**LDB3 (LIM domain binding 3) in Bos taurus**

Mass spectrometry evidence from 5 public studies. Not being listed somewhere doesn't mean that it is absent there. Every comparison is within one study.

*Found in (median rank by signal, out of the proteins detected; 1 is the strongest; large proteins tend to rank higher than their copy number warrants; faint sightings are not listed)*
  skeletal muscle [no. 38 of 580 (2 studies, 38 to 39)]
  longissimus thoracis muscle [no. 55 of 600 (1 study)]
  myoblasts [no. 3100 of 4800 (1 study)]

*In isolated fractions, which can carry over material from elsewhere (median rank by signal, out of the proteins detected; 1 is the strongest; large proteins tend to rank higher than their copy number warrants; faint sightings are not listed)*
  heart, mitochondria [no. 640 of 3500 (1 study)]

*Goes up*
  conventional differentiation medium vs undifferentiated myoblasts in myoblast medium [primary bovine myoblast lines derived from skeletal muscle and expanded in culture]: 3.4x (n=2)